# iron-sulfur cluster assembly 2 (isca2), Danio rerio

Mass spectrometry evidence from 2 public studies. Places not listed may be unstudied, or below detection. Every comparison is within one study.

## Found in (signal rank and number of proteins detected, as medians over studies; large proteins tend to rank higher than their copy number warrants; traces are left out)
ventricle: #1700 of 5000 (1 study)
atrium: #2400 of 5300 (1 study)
liver: #2900 of 5200 (1 study)